Title: Probable lipase C16A3.12c (SPBC16A3.12c) in Schizosaccharomyces pombe

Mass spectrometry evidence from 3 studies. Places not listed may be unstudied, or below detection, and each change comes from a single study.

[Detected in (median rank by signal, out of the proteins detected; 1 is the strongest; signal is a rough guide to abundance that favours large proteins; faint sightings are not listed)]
- cultured cells — rank 1800 of 3000 (2 studies, 1600 to 2000)

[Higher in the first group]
- Schizosaccharomyces pombe whole-cell lysates; phosphate-free medium for 12 h vs before starvation: 1.4x
- Schizosaccharomyces pombe whole-cell lysates; phosphate-free medium for 24 h vs before starvation: 1.8x